**C11H1.3 (RING-type E3 ubiquitin transferase) in Caenorhabditis elegans**

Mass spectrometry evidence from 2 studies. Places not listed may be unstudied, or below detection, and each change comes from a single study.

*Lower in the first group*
* UV-B (60 mJ/cm2, 6 h) vs mock treatment [whole L1 larvae of Caenorhabditis elegans (wild type N2)]: 4.3× (n=5)
* UV-B (60 mJ/cm2, 6 h) vs mock treatment [whole L1 larvae of Caenorhabditis elegans lin-52(n771) mutants]: 8.2× (n=5)

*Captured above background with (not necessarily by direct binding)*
* SUTU-7::TurboID pull-down vs SEC-61.B TurboID control [streptavidin pull-downs of biotinylated proteins from whole L4/young adult Caenorhabditis elegans MP3 strain]: 2.7× (n=3)